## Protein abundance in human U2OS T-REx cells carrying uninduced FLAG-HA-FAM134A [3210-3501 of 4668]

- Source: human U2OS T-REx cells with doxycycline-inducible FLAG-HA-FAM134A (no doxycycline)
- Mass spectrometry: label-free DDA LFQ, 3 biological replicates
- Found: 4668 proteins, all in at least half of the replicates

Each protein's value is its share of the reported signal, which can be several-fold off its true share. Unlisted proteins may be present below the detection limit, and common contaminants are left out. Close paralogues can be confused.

| gene | protein name | amount (ppm) |
| --- | --- | --- |
| FNDC3A | Fibronectin type-III domain-containing protein 3A | 12 |
| SMAD4 | Mothers against decapentaplegic homolog 4 | 12 |
| PLK1 | Serine/threonine-protein kinase PLK1 | 12 |
| MB21D2 | Nucleotidyltransferase MB21D2 | 12 |
| VAMP7 | Vesicle-associated membrane protein 7 | 12 |
| GNAS | Guanine nucleotide-binding protein G(s) subunit alpha isoforms short | 12 |
| SDHD | Succinate dehydrogenase [ubiquinone] cytochrome b small subunit, mitochondrial | 12 |
| CYFIP2 | Cytoplasmic FMR1-interacting protein 2 | 12 |
| LDLR | Low-density lipoprotein receptor | 12 |
| CIRBP | Cold-inducible RNA-binding protein | 12 |
| DNAJA3 | DnaJ homolog subfamily A member 3, mitochondrial | 12 |
| RANBP6 | Ran-binding protein 6 | 12 |
| GEMIN6 | Gem-associated protein 6 | 12 |
| C8orf33 | UPF0488 protein C8orf33 | 12 |
| CTU1 | Cytoplasmic tRNA 2-thiolation protein 1 | 12 |
| CCNB2 | G2/mitotic-specific cyclin-B2 | 12 |
| FRG1 | Protein FRG1 | 12 |
| NSUN5 | 28S rRNA (cytosine-C(5))-methyltransferase | 12 |
| MASTL | Serine/threonine-protein kinase greatwall | 12 |
| CDC27 | Cell division cycle protein 27 homolog | 12 |
| MZT2A/MZT2B | Mitotic-spindle organizing protein 2A | 12 |
| TRA2B | Transformer-2 protein homolog beta | 12 |
| CDK2AP1/CDK2AP2 | Cyclin-dependent kinase 2-associated protein 1 | 12 |
| COMMD6 | COMM domain-containing protein 6 | 12 |
| CADM1 | Cell adhesion molecule 1 | 12 |
| MAPRE2 | Microtubule-associated protein RP/EB family member 2 | 12 |
| OGDHL | 2-oxoglutarate dehydrogenase-like, mitochondrial | 12 |
| UBE2L6 | Ubiquitin/ISG15-conjugating enzyme E2 L6 | 12 |
| ATP6V0D1 | V-type proton ATPase subunit d 1 | 12 |
| JUP | Junction plakoglobin | 11 |
| MSTO1 | Protein misato homolog 1 | 11 |
| NDUFS6 | NADH dehydrogenase [ubiquinone] iron-sulfur protein 6, mitochondrial | 11 |
| GNB4 | Guanine nucleotide-binding protein subunit beta-4 | 11 |
| MRPL18 | Large ribosomal subunit protein uL18m | 11 |
| CDC16 | Cell division cycle protein 16 homolog | 11 |
| METTL5 | rRNA N(6)-adenosine-methyltransferase METTL5 | 11 |
| STAT6 | Signal transducer and activator of transcription 6 | 11 |
| RBMX/RBMXL1 | RNA-binding motif protein, X chromosome | 11 |
| SHOC2 | Leucine-rich repeat protein SHOC-2 | 11 |
| PDPK1/PDPK2P | 3-phosphoinositide-dependent protein kinase 1 | 11 |
| CXADR | Coxsackievirus and adenovirus receptor | 11 |
| BAD | Bcl2-associated agonist of cell death | 11 |
| HIF1AN | Hypoxia-inducible factor 1-alpha inhibitor | 11 |
| NDUFA2 | NADH dehydrogenase [ubiquinone] 1 alpha subcomplex subunit 2 | 11 |
| LRSAM1 | E3 ubiquitin-protein ligase LRSAM1 | 11 |
| CDC73 | Parafibromin | 11 |
| NXF1 | Nuclear RNA export factor 1 | 11 |
| NOTCH2 | Neurogenic locus notch homolog protein 2 | 11 |
| AKT1S1 | Proline-rich AKT1 substrate 1 | 11 |
| LCLAT1 | Lysocardiolipin acyltransferase 1 | 11 |
| BCL2L1 | Bcl-2-like protein 1 | 11 |
| ARRB1 | Beta-arrestin-1 | 11 |
| TSTD1 | Thiosulfate:glutathione sulfurtransferase | 11 |
| APOBEC3C | DNA dC->dU-editing enzyme APOBEC-3C | 11 |
| SCRN2 | Secernin-2 | 11 |
| TP53I11 | Tumor protein p53-inducible protein 11 | 11 |
| SLC12A4 | Solute carrier family 12 member 4 | 11 |
| VPS51 | Vacuolar protein sorting-associated protein 51 homolog | 11 |
| GTPBP1 | GTP-binding protein 1 | 11 |
| RAB23 | Ras-related protein Rab-23 | 11 |
| CRLF3 | Cytokine receptor-like factor 3 | 11 |
| CDC42EP1 | Cdc42 effector protein 1 | 11 |
| AQR | RNA helicase aquarius | 11 |
| NMI | N-myc-interactor | 11 |
| OPTN | Optineurin | 11 |
| RCC1 | Regulator of chromosome condensation | 11 |
| PTOV1 | Prostate tumor-overexpressed gene 1 protein | 11 |
| TCF12 | Transcription factor 12 | 11 |
| TAF10 | Transcription initiation factor TFIID subunit 10 | 11 |
| DPP7 | Dipeptidyl peptidase 2 | 11 |
| ERI1 | 3'-5' exoribonuclease 1 | 11 |
| EHD2 | EH domain-containing protein 2 | 11 |
| PDCL | Phosducin-like protein | 11 |
| SSNA1 | Microtubule nucleation factor SSNA1 | 11 |
| NUDT16 | U8 snoRNA-decapping enzyme | 11 |
| ITSN1 | Intersectin-1 | 11 |
| CNOT9 | CCR4-NOT transcription complex subunit 9 | 11 |
| RPUSD2 | Pseudouridylate synthase RPUSD2 | 11 |
| RNF214 | RING finger protein 214 | 11 |
| TYW3 | tRNA wybutosine-synthesizing protein 3 homolog | 11 |
| PAWR | PRKC apoptosis WT1 regulator protein | 11 |
| IWS1 | Protein IWS1 homolog | 11 |
| APBB1 | Amyloid beta precursor protein binding family B member 1 | 11 |
| SFXN4 | Sideroflexin-4 | 11 |
| LAGE3 | EKC/KEOPS complex subunit LAGE3 | 11 |
| MAGED1 | Melanoma-associated antigen D1 | 11 |
| HSPA13 | Heat shock 70 kDa protein 13 | 11 |
| DAP | Death-associated protein 1 | 11 |
| MAZ | Myc-associated zinc finger protein | 11 |
| SEC24D | Protein transport protein Sec24D | 11 |
| FKBP15 | FK506-binding protein 15 | 11 |
| LAMTOR2 | Ragulator complex protein LAMTOR2 | 11 |
| STXBP1 | Syntaxin-binding protein 1 | 11 |
| TRAPPC4 | Trafficking protein particle complex subunit 4 | 11 |
| MAP3K7 | Mitogen-activated protein kinase kinase kinase 7 | 11 |
| CTU2 | Cytoplasmic tRNA 2-thiolation protein 2 | 11 |
| IRAK1 | Interleukin-1 receptor-associated kinase 1 | 11 |
| APOO | MICOS complex subunit MIC26 | 11 |
| RBFOX2 | RNA binding protein fox-1 homolog 2 | 11 |
| CCDC12 | Coiled-coil domain-containing protein 12 | 11 |
| RRP15 | RRP15-like protein | 11 |
| TPMT | Thiopurine S-methyltransferase | 11 |
| LGALS3BP | Galectin-3-binding protein | 11 |
| NMT2 | Glycylpeptide N-tetradecanoyltransferase 2 | 11 |
| MAP3K9 | Mitogen-activated protein kinase kinase kinase 9 | 11 |
| CLIP2 | CAP-Gly domain-containing linker protein 2 | 11 |
| SKP2 | S-phase kinase-associated protein 2 | 11 |
| HTT | Huntingtin | 11 |
| HACD2 | Very-long-chain (3R)-3-hydroxyacyl-CoA dehydratase 2 | 11 |
| MAP3K2 | Mitogen-activated protein kinase kinase kinase 2 | 11 |
| POU2F1/POU2F3 | POU domain, class 2, transcription factor 1 | 11 |
| FHL3 | Four and a half LIM domains protein 3 | 11 |
| KTI12 | Protein KTI12 homolog | 10 |
| MAN2C1 | Alpha-mannosidase 2C1 | 10 |
| RCC1L | RCC1-like G exchanging factor-like protein | 10 |
| SMG5 | Nonsense-mediated mRNA decay factor SMG5 | 10 |
| EMC3 | ER membrane protein complex subunit 3 | 10 |
| ARVCF | Splicing regulator ARVCF | 10 |
| GTF3C2 | General transcription factor 3C polypeptide 2 | 10 |
| CD46 | Membrane cofactor protein | 10 |
| ARHGEF10 | Rho guanine nucleotide exchange factor 10 | 10 |
| CGN | Cingulin | 10 |
| ISCU | Iron-sulfur cluster assembly enzyme ISCU | 10 |
| CERS6 | Ceramide synthase 6 | 10 |
| SRFBP1 | Serum response factor-binding protein 1 | 10 |
| LIMCH1 | LIM and calponin homology domains-containing protein 1 | 10 |
| UBE2H | Ubiquitin-conjugating enzyme E2 H | 10 |
| PEX16 | Peroxisomal membrane protein PEX16 | 10 |
| LNPK | Endoplasmic reticulum junction formation protein lunapark | 10 |
| TAP1 | Antigen peptide transporter 1 | 10 |
| TRABD | TraB domain-containing protein | 10 |
| RIOX2 | Ribosomal oxygenase 2 | 10 |
| REEP4 | Receptor expression-enhancing protein 4 | 10 |
| NXN | Nucleoredoxin | 10 |
| PPP4R3B | Serine/threonine-protein phosphatase 4 regulatory subunit 3B | 10 |
| MRPL9 | Large ribosomal subunit protein bL9m | 10 |
| MRPS12 | Small ribosomal subunit protein uS12m | 10 |
| RABGGTA | Geranylgeranyl transferase type-2 subunit alpha | 10 |
| TMEM14C | Transmembrane protein 14C | 10 |
| THADA | tRNA (32-2'-O)-methyltransferase regulator THADA | 10 |
| HMGCL | Hydroxymethylglutaryl-CoA lyase, mitochondrial | 10 |
| TMED5 | Transmembrane emp24 domain-containing protein 5 | 10 |
| PTPMT1 | Phosphatidylglycerophosphatase and protein-tyrosine phosphatase 1 | 10 |
| MLST8 | Target of rapamycin complex subunit LST8 | 10 |
| ANO6 | Anoctamin-6 | 10 |
| PTBP2 | Polypyrimidine tract-binding protein 2 | 10 |
| KCTD5 | BTB/POZ domain-containing protein KCTD5 | 10 |
| MRFAP1 | MORF4 family-associated protein 1 | 10 |
| ID1 | DNA-binding protein inhibitor ID-1 | 10 |
| RBM19 | Probable RNA-binding protein 19 | 10 |
| TTC38 | Tetratricopeptide repeat protein 38 | 10 |
| UBE4A | Ubiquitin conjugation factor E4 A | 10 |
| SHPK | Sedoheptulokinase | 10 |
| MPP7 | MAGUK p55 subfamily member 7 | 10 |
| ATG16L1 | Autophagy-related protein 16-1 | 10 |
| NAGA | Alpha-N-acetylgalactosaminidase | 10 |
| VPS37B | Vacuolar protein sorting-associated protein 37B | 10 |
| NDUFAF4 | NADH dehydrogenase [ubiquinone] 1 alpha subcomplex assembly factor 4 | 10 |
| KATNB1 | Katanin p80 WD40 repeat-containing subunit B1 | 10 |
| QTRT2 | Queuine tRNA-ribosyltransferase accessory subunit 2 | 10 |
| IFI35 | Interferon-induced 35 kDa protein | 10 |
| WASHC3 | WASH complex subunit 3 | 10 |
| GMNN | Geminin | 10 |
| STAU2 | Double-stranded RNA-binding protein Staufen homolog 2 | 9.9 |
| UBR1 | E3 ubiquitin-protein ligase UBR1 | 9.9 |
| COX6B1 | Cytochrome c oxidase subunit 6B1 | 9.9 |
| COA6 | Cytochrome c oxidase assembly factor 6 homolog | 9.9 |
| MINPP1 | Multiple inositol polyphosphate phosphatase 1 | 9.9 |
| PSMB9 | Proteasome subunit beta type-9 | 9.9 |
| MAP3K4 | Mitogen-activated protein kinase kinase kinase 4 | 9.9 |
| MAP4K2 | Mitogen-activated protein kinase kinase kinase kinase 2 | 9.9 |
| TMEM70 | Transmembrane protein 70, mitochondrial | 9.8 |
| RABEPK | Rab9 effector protein with kelch motifs | 9.8 |
| OARD1 | ADP-ribose glycohydrolase OARD1 | 9.8 |
| SLC7A1 | High affinity cationic amino acid transporter 1 | 9.8 |
| MOCS3 | Adenylyltransferase and sulfurtransferase MOCS3 | 9.8 |
| TOLLIP | Toll-interacting protein | 9.8 |
| IFI16 | Gamma-interferon-inducible protein 16 | 9.8 |
| ARL6IP4 | ADP-ribosylation factor-like protein 6-interacting protein 4 | 9.8 |
| WDR11 | WD repeat-containing protein 11 | 9.7 |
| CBX1 | Chromobox protein homolog 1 | 9.7 |
| POLRMT | DNA-directed RNA polymerase, mitochondrial | 9.7 |
| TXLNG | Gamma-taxilin | 9.7 |
| TBC1D5 | TBC1 domain family member 5 | 9.7 |
| CDKN2AIPNL | CDKN2AIP N-terminal-like protein | 9.7 |
| FYCO1 | FYVE and coiled-coil domain-containing protein 1 | 9.7 |
| IKBKB | Inhibitor of nuclear factor kappa-B kinase subunit beta | 9.7 |
| ZNF438 | Zinc finger protein 438 | 9.7 |
| LRRC42 | Leucine-rich repeat-containing protein 42 | 9.7 |
| COMMD5 | COMM domain-containing protein 5 | 9.7 |
| EEFSEC | Selenocysteine-specific elongation factor | 9.7 |
| ZFP82 | Zinc finger protein 82 homolog | 9.7 |
| CWC15 | Spliceosome-associated protein CWC15 homolog | 9.7 |
| TUBB4A | Tubulin beta-4A chain | 9.6 |
| RILPL1 | RILP-like protein 1 | 9.6 |
| CMC1 | COX assembly mitochondrial protein homolog | 9.6 |
| SLC4A7 | Sodium bicarbonate cotransporter 3 | 9.6 |
| DDX56 | Probable ATP-dependent RNA helicase DDX56 | 9.6 |
| TMA16 | Translation machinery-associated protein 16 | 9.6 |
| CADM4 | Cell adhesion molecule 4 | 9.5 |
| LIMD2 | LIM domain-containing protein 2 | 9.5 |
| POLR1D | DNA-directed RNA polymerases I and III subunit RPAC2 | 9.5 |
| MPRIP | Myosin phosphatase Rho-interacting protein | 9.5 |
| SEC62 | Translocation protein SEC62 | 9.5 |
| ASCC3 | Activating signal cointegrator 1 complex subunit 3 | 9.5 |
| SLFN5 | Schlafen family member 5 | 9.4 |
| PSMG4 | Proteasome assembly chaperone 4 | 9.4 |
| SNTB2 | Beta-2-syntrophin | 9.4 |
| DAXX | Death domain-associated protein 6 | 9.4 |
| IAH1 | Isoamyl acetate-hydrolyzing esterase 1 homolog | 9.4 |
| RAF1 | RAF proto-oncogene serine/threonine-protein kinase | 9.4 |
| RTN4IP1 | NAD(P)H oxidoreductase RTN4IP1, mitochondrial | 9.4 |
| TAF2 | Transcription initiation factor TFIID subunit 2 | 9.4 |
| MARCHF5 | E3 ubiquitin-protein ligase MARCHF5 | 9.4 |
| IGF2BP3 | Insulin-like growth factor 2 mRNA-binding protein 3 | 9.4 |
| GGCX | Vitamin K-dependent gamma-carboxylase | 9.3 |
| DIMT1 | Dimethyladenosine transferase | 9.3 |
| MRPL51 | Large ribosomal subunit protein mL51 | 9.3 |
| CANT1 | Soluble calcium-activated nucleotidase 1 | 9.3 |
| QSER1 | Glutamine and serine-rich protein 1 | 9.3 |
| YIPF3 | Protein YIPF3 | 9.3 |
| PARP14 | Protein mono-ADP-ribosyltransferase PARP14 | 9.3 |
| PRKCI | Protein kinase C iota type | 9.3 |
| CTNNAL1 | Alpha-catulin | 9.3 |
| LRWD1 | Leucine-rich repeat and WD repeat-containing protein 1 | 9.3 |
| FBXO30 | F-box only protein 30 | 9.3 |
| MIS18A | Protein Mis18-alpha | 9.3 |
| NAT10 | RNA cytidine acetyltransferase | 9.3 |
| MKLN1 | Muskelin | 9.3 |
| FIBP | Acidic fibroblast growth factor intracellular-binding protein | 9.3 |
| EXOC2 | Exocyst complex component 2 | 9.3 |
| HOMER3 | Homer protein homolog 3 | 9.3 |
| STRIP1 | Striatin-interacting protein 1 | 9.2 |
| HELLS | Lymphoid-specific helicase | 9.2 |
| BIN3 | Bridging integrator 3 | 9.2 |
| SYPL1 | Synaptophysin-like protein 1 | 9.2 |
| ALG5 | Dolichyl-phosphate beta-glucosyltransferase | 9.2 |
| ARFGEF1 | Brefeldin A-inhibited guanine nucleotide-exchange protein 1 | 9.2 |
| FIP1L1 | Pre-mRNA 3'-end-processing factor FIP1 | 9.2 |
| EIF2AK4 | eIF-2-alpha kinase GCN2 | 9.2 |
| YJU2 | Splicing factor YJU2 | 9.2 |
| SPG21 | Maspardin | 9.2 |
| UBXN4 | UBX domain-containing protein 4 | 9.2 |
| MAX | Protein max | 9.2 |
| RELL1 | RELT-like protein 1 | 9.2 |
| PRKAR2B | cAMP-dependent protein kinase type II-beta regulatory subunit | 9.1 |
| ZC3HC1 | Zinc finger C3HC-type protein 1 | 9.1 |
| PRR11 | Proline-rich protein 11 | 9.1 |
| DCAF13 | DDB1- and CUL4-associated factor 13 | 9.1 |
| SCLY | Selenocysteine lyase | 9.1 |
| MED17 | Mediator of RNA polymerase II transcription subunit 17 | 9.1 |
| ASRGL1 | Isoaspartyl peptidase/L-asparaginase | 9.1 |
| DTL | Denticleless protein homolog | 9.1 |
| TIMM21 | Mitochondrial import inner membrane translocase subunit Tim21 | 9.1 |
| ALG3 | Dol-P-Man:Man(5)GlcNAc(2)-PP-Dol alpha-1,3-mannosyltransferase | 9.1 |
| SCD | Stearoyl-CoA desaturase | 9.1 |
| TLE3 | Transducin-like enhancer protein 3 | 9 |
| PPP1R10 | Serine/threonine-protein phosphatase 1 regulatory subunit 10 | 9 |
| TXNL4A | Thioredoxin-like protein 4A | 9 |
| HDDC2 | 5'-deoxynucleotidase HDDC2 | 9 |
| DYNLT3 | Dynein light chain Tctex-type 3 | 9 |
| EED | Polycomb protein EED | 8.9 |
| MICU2 | Calcium uptake protein 2, mitochondrial | 8.9 |
| ATG5 | Autophagy protein 5 | 8.9 |
| DLGAP4 | Disks large-associated protein 4 | 8.9 |
| GUK1 | Guanylate kinase | 8.9 |
| TRIM26 | Tripartite motif-containing protein 26 | 8.9 |
| NME6 | Nucleoside diphosphate kinase 6 | 8.9 |
| GLB1 | Beta-galactosidase | 8.9 |
| XRCC1 | DNA repair protein XRCC1 | 8.9 |
| DHRS11 | Dehydrogenase/reductase SDR family member 11 | 8.9 |
| ARID1B | AT-rich interactive domain-containing protein 1B | 8.9 |
| PUDP | Pseudouridine-5'-phosphatase | 8.9 |
| RIMKLB | Beta-citrylglutamate synthase B | 8.9 |
| CHUK | Inhibitor of nuclear factor kappa-B kinase subunit alpha | 8.9 |
| SNUPN | Snurportin-1 | 8.9 |
| NIFK | MKI67 FHA domain-interacting nucleolar phosphoprotein | 8.9 |
| CDC23 | Cell division cycle protein 23 homolog | 8.9 |
| NUP153 | Nuclear pore complex protein Nup153 | 8.9 |
| TMED1 | Transmembrane emp24 domain-containing protein 1 | 8.9 |
| PPP2R5C | Serine/threonine-protein phosphatase 2A 56 kDa regulatory subunit gamma isoform | 8.8 |
| MIOS | GATOR2 complex protein MIOS | 8.8 |
| RCOR1 | REST corepressor 1 | 8.8 |
| EHBP1 | EH domain-binding protein 1 | 8.8 |
| MGLL | Monoglyceride lipase | 8.8 |
| MYO1E | Unconventional myosin-Ie | 8.8 |
| KLHDC4 | Kelch domain-containing protein 4 | 8.8 |
| TP53BP1 | TP53-binding protein 1 | 8.8 |
| NISCH | Nischarin | 8.8 |
| FAM111B | Serine protease FAM111B | 8.8 |
| GSTCD | Glutathione S-transferase C-terminal domain-containing protein | 8.8 |
| WDR44 | WD repeat-containing protein 44 | 8.8 |